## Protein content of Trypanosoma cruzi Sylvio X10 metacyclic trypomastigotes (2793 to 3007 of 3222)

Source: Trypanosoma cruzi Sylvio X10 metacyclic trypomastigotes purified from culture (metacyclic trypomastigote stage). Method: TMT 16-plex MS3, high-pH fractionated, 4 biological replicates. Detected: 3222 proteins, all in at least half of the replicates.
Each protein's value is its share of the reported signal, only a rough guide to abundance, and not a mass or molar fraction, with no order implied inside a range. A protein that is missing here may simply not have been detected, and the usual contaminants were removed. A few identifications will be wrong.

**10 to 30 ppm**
gene_name,description
C3747_108g92,Uncharacterized protein
C3747_112g80,Putative inositol/phosphatidylinositol phosphatase
C3747_11g357,Uncharacterized protein
C3747_139g58,"Putative malonyl-CoA decarboxylase, mitochondrial"
C3747_148g104,Peptide deformylase
C3747_15g227,Proteasome activator complex subunit 4 C-terminal domain-containing protein
C3747_168g405c,Uncharacterized protein
C3747_172g19,MIF4G domain-containing protein
C3747_172g69,Putative GTP-binding protein
C3747_18g1042c,Putative 40S ribosomal protein S27
C3747_19g126,Putative NADH dehydrogenase
C3747_202g17,Putative translation initiation factor EIF-2b alpha subunit
C3747_21g194,Putative exosome component CSL4
C3747_21g57,Uncharacterized protein
C3747_282g12,Splicing factor PTSR1 interacting protein
C3747_28g351,Dynein heavy chain region D6 P-loop domain-containing protein
C3747_2g483,Putative ribosome biogenesis protein
C3747_33g113,Nucleoporin
C3747_35g254,FCP1 homology domain-containing protein
C3747_40g123,Paraflagellar rod protein
C3747_40g300c,Tim10-like domain-containing protein
C3747_41g272,HOOK N-terminal domain-containing protein
C3747_4g767,Scaffold protein Nfu/NifU N-terminal domain-containing protein
C3747_57g65,Uncharacterized protein
C3747_58g318,Putative transcription activator
C3747_60g59,SKP1-like protein
C3747_68g151,Putative chaperone DNAJ protein
C3747_71g13,Putative poly(A)-specific ribonuclease PARN
C3747_73g445c,Succinate dehydrogenase cytochrome B subunit
C3747_7g337,Protein kinase domain-containing protein
C3747_83g82,Uncharacterized protein
C3747_9g373,CCAAT-binding factor domain-containing protein
C3747_9g96,Xrn1 N-terminal domain-containing protein
C4B63_10g140,Putative COPII coat assembly protein sec16
C4B63_111g36,non-specific serine/threonine protein kinase
C4B63_113g64,Uncharacterized protein
C4B63_119g34,Putative retrotransposon hot spot (RHS) protein
C4B63_11g473,DNL-type domain-containing protein
C4B63_11g78,Uncharacterized protein
C4B63_12g209,Putative 60S ribosomal protein L24
C4B63_13g170,Putative pumilio/PUF RNA binding protein 1
C4B63_13g261,Uncharacterized protein
C4B63_144g23,Uncharacterized protein
C4B63_160g6,Putative poly(A)-specific ribonuclease PARN
C4B63_16g148,Putative vesicle transport v-SNARE 11
C4B63_178g43,tRNA ligase phosphodiesterase domain-containing protein
C4B63_18g133,Putative serine/threonine protein phosphatase
C4B63_18g183,Putative damage-specific DNA binding protein
C4B63_18g290,RBR-type E3 ubiquitin transferase
C4B63_18g325,Putative endosomal trafficking protein RME-8
C4B63_19g114,COP9 signalosome complex subunit 7
C4B63_19g123,Putative RNA-binding protein
C4B63_19g186,TATA-binding protein interacting (TIP20) domain-containing protein
C4B63_19g201,Amino acid tansporter
C4B63_20g158,Putative mitochondrial RNA binding protein
C4B63_20g195,C2HC/C3H-type domain-containing protein
C4B63_22g288,Putative Midasin
C4B63_235g10,Transmembrane protein
C4B63_235g11,Transmembrane protein
C4B63_235g5,"Ubiquinone biosynthesis protein COQ4 homolog, mitochondrial"
C4B63_23g188,Putative kinesin
C4B63_23g264,6-phosphofructo-2-kinase 1
C4B63_23g85,Leucine-rich repeat-containing protein
C4B63_24g183,Engulfment and cell motility domain-containing protein
C4B63_259g9,Putative Ran-binding protein
C4B63_26g266,Ubiquitin-like modifier-activating enzyme 5
C4B63_278g5,Threonylcarbamoyladenosine tRNA methylthiotransferase
C4B63_27g229,Cyclin 1
C4B63_28g163,Uncharacterized protein
C4B63_2g448,Putative Unc104-like kinesin
C4B63_2g767,EF-hand domain-containing protein
C4B63_30g186,Uncharacterized protein
C4B63_30g291,Putative retrotransposon hot spot (RHS) protein
C4B63_38g320c,CHCH domain-containing protein
C4B63_38g74,Elongin-C
C4B63_39g324,Aminomethyltransferase
C4B63_40g98,Uncharacterized protein
C4B63_41g237,CSD domain-containing protein
C4B63_42g225,Uncharacterized protein
C4B63_42g51,Putative mitochondrial oligo U binding protein TBRGG1
C4B63_42g80,"Succinate dehydrogenase assembly factor 2, mitochondrial"
C4B63_44g179,Putative RNA-binding protein
C4B63_46g51,Transmembrane 9 superfamily member
C4B63_47g83,Putative nuclear cap binding complex subunit CBP110
C4B63_49g179,Uncharacterized protein
C4B63_4g487,Methyltransferase type 11 domain-containing protein
C4B63_51g115,Peptidase M24 domain-containing protein
C4B63_55g26,Mitochondrial DNA topoisomerase II
C4B63_55g27,Uncharacterized protein
C4B63_56g38,"Enoyl-[acyl-carrier-protein] reductase, mitochondrial"
C4B63_58g111,Vacuolar protein sorting-associated protein 51 homolog
C4B63_605g1,Putative retrotransposon hot spot (RHS) protein
C4B63_61g96,J domain-containing protein
C4B63_63g53,Uncharacterized protein
C4B63_64g186,"Putative trans-sialidase, Group V"
C4B63_6g139,Putative NADPH--cytochrome P450 reductase
C4B63_6g263,Putative membrane-bound acid phosphatase
C4B63_6g412,Mitochondrial RNA binding complex 1 subunit
C4B63_70g102,Putative tubulin-tyrosine ligase-like protein
C4B63_76g136,Pre-mRNA-splicing factor 18
C4B63_80g59,"Putative retrotransposon hot spot protein (RHS,)"
C4B63_86g5,Putative katanin
C4B63_87g12,"Putative cytochrome c1, heme protein, mitochondrial"
C4B63_8g62,NUC153 domain-containing protein
C4B63_93g66,HTH OST-type domain-containing protein
C4B63_94g79,"Putative retrotransposon hot spot protein (RHS,)"
C4B63_95g19,Putative AMP deaminase
C4B63_96g92,"Putative retrotransposon hot spot protein (RHS,)"
C4B63_9g246,Putative rRNA methyltransferase
C4B63_9g490,Putative aquaporin-like protein
C4B63_9g501,Mucin-associated surface protein (MASP)
ECC02_000501,Uncharacterized protein
ECC02_000733,Myosin motor domain-containing protein
ECC02_001644,Enoyl reductase (ER) domain-containing protein
ECC02_002715,Charged multivesicular body protein 1a
ECC02_003022,Hemagluttinin family protein
ECC02_003625,Calpain catalytic domain-containing protein
ECC02_004710,PH domain-containing protein
ECC02_004722,USP domain-containing protein
ECC02_004732,Cyclic nucleotide-binding domain-containing protein
ECC02_004886,VPS37 C-terminal domain-containing protein
ECC02_005270,tRNA(Phe) (4-demethylwyosine(37)-C(7)) aminocarboxypropyltransferase
ECC02_005304,Transcription factor 25
ECC02_005910,SET domain-containing protein
ECC02_006460,RRM domain-containing protein
ECC02_006641,nicotinamidase
ECC02_009495,NTF2 domain-containing protein
ECC02_012530,Hexosyltransferase
Gpi,Glucose-6-phosphate isomerase
LSM8,U6 snRNA-associated Sm-like protein LSm8
MOQ_000680,glutamine--fructose-6-phosphate transaminase (isomerizing)
MOQ_005266,E3 ubiquitin-protein ligase
MOQ_006274,Secretory carrier-associated membrane protein
MOQ_009325,C2 NT-type domain-containing protein
MOQ_010059,"Proteasome regulatory non-ATPase subunit 6, putative"
Tc00.1047053503453.10,NADH-ubiquinone oxidoreductase complex I subunit
Tc00.1047053504557.60,Phytanoyl-CoA dioxygenase
Tc00.1047053505997.60,"Retrotransposon hot spot (RHS) protein, putative"
Tc00.1047053506247.30,"RNA editing complex protein MP63, putative"
Tc00.1047053506301.20,"Golgi reassembly stacking protein (GRASP homologue), putative"
Tc00.1047053506315.20,Uncharacterized protein
Tc00.1047053506583.10,"Small nuclear ribonucleoprotein, putative"
Tc00.1047053506925.20,Uncharacterized protein
Tc00.1047053506999.30,Uncharacterized protein
Tc00.1047053507053.10,"50S ribosomal protein L7Ae, putative"
Tc00.1047053507053.30,UfSP1/2/DUB catalytic domain-containing protein
Tc00.1047053508065.40,BAP29/BAP31 transmembrane domain-containing protein
Tc00.1047053508355.10,Uncharacterized protein
Tc00.1047053509003.40,"Calpain-like cysteine peptidase, putative"
Tc00.1047053509231.39,Zinc finger protein 2
Tc00.1047053509553.30,"Ribonuclease mar1, putative"
Tc00.1047053509685.40,"Trans-sialidase, putative"
Tc00.1047053509717.30,Exportin-1/Importin-beta-like domain-containing protein
Tc00.1047053510141.10,"Oxidoreductase, putative"
Tc00.1047053510301.40,Uncharacterized protein
Tc00.1047053510359.260,Mitochondrial import inner membrane translocase subunit TIM22
Tc00.1047053510429.30,Uncharacterized protein
Tc00.1047053510743.90,CCHC-type domain-containing protein
Tc00.1047053510877.110,Vps52 coiled-coil domain-containing protein
Tc00.1047053511127.360,Bardet-Biedl syndrome 8 protein
Tc00.1047053511391.140,AP-2 complex subunit alpha
Tc00.1047053511391.180,"Golgi/lysosome glycoprotein, putative"
Tc00.1047053511717.20,Serine/threonine-protein phosphatase 2A 55 kDa regulatory subunit B
Tc00.1047053511737.50,Leucine-rich repeat protein (LRRP)
TCDM_00470,Uncharacterized protein
TCDM_01191,Serine/threonine protein kinase
TCDM_01282,Glucosidase 2 subunit beta
TCDM_01297,Heat shock 70 kDa protein
TCDM_01629,Peroxisomal targeting signal type 2 receptor
TCDM_01789,Vesicular transport-associated repeat protein
TCDM_01901,Oxidation resistance protein 1
TCDM_02021,U3 small nucleolar RNA-associated protein 13 C-terminal domain-containing protein
TCDM_02039,Uncharacterized protein
TCDM_02336,Phosphatidic acid phosphatase
TCDM_02356,"FYVE, RhoGEF and PH domain-containing protein 2"
TCDM_02494,Serine-palmitoyl-CoA transferase
TCDM_02626,Uncharacterized protein
TCDM_02883,PSP1 C-terminal domain-containing protein
TCDM_02884,ABC1 protein
TCDM_02895,B box-type domain-containing protein
TCDM_02907,Uncharacterized protein
TCDM_03239,Endonuclease G
TCDM_03548,RanBP2-type domain-containing protein
TCDM_03710,Nuclear lim interactor-interacting factor
TCDM_03927,Protein kinase
TCDM_04036,Uncharacterized protein
TCDM_04763,Centrosomal protein POC5
TCDM_05124,Kinesin
TCDM_05131,WW domain-containing protein
TCDM_05158,Uncharacterized protein
TCDM_05168,FAD-binding PCMH-type domain-containing protein
TCDM_05573,ABC transporter
TCDM_05706,BRCT domain-containing protein
TCDM_06094,Uncharacterized protein
TCDM_06144,Uncharacterized protein
TCDM_06491,Fungal lipase-like domain-containing protein
TCDM_06504,Flagellar attachment zone protein 1 conserved domain-containing protein
TCDM_06512,Uncharacterized protein
TCDM_06905,tRNA (guanine(26)-N(2))-dimethyltransferase
TCDM_07197,GTP-binding elongation factor Tu family
TCDM_07356,Uncharacterized protein
TCDM_07380,RanBP2-type domain-containing protein
TCDM_07636,C2HC/C3H-type domain-containing protein
TCDM_08037,Uncharacterized protein
TCDM_08114,Uncharacterized protein
TCDM_08233,Uncharacterized protein
TCDM_08628,Serine/threonine protein phosphatase
TCDM_08875,Myosin heavy chain
TCDM_09164,PUB domain-containing protein
TCDM_09277,Amastin
TCDM_10211,Exonuclease domain-containing protein
TCDM_12384,Retrotransposon hot spot (RHS) protein
TCDM_14199,U6 snRNA-associated Sm-like protein LSm5p
TCDM_14392,Mitochondrial RNA-binding protein 2
TCDM_14394,Tim10-like domain-containing protein